**Ifrd1 (Interferon-related developmental regulator 1), Drosophila melanogaster**

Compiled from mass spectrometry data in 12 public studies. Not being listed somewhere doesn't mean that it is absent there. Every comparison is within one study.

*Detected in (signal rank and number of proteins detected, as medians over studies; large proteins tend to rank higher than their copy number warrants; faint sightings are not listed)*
  S2R+ cells [rank 1100 of 4200 (1 study)]
  testis [rank 1900 of 5700 (1 study)]
  prepupa [rank 2200 of 6900 (1 study)]
  midgut [rank 1500 of 2400 (1 study)]
  flight muscle [rank 1600 of 2200 (1 study)]
  larva [rank 2600 of 5100 (2 studies, 2500 to 2600)]
  head [rank 3300 of 5800 (2 studies, 3100 to 3600)]

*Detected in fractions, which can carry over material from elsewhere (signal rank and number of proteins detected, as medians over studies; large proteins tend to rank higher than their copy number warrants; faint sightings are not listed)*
  L2-4 cells, final pellet [rank 540 of 3300 (1 study)]
  L2-4 cells, cytoplasm [rank 900 of 3300 (1 study)]

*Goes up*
  P. entomophila infection (6 h) vs uninfected — dissected guts of adult male Drosophila melanogaster — 1.6x (n=5)
  P. entomophila infection (16 h) vs uninfected — dissected guts of adult male Drosophila melanogaster — 1.9x (n=5)
  P. entomophila infection (16 h) vs uninfected — dissected guts of adult female Drosophila melanogaster — 3.5x (n=5)
  salm knockdown vs wild type — indirect flight muscles of adult Drosophila melanogaster — 2x (n=2)
  POLγ exonuclease-deficient mtDNA mutator vs tamas wild-type control — whole third instar Drosophila melanogaster larvae — 1.5x (n=4)
  RpS3 heterozygous mutant vs wild type — wing imaginal discs of third-instar larvae of Drosophila melanogaster — 1.7x (n=3)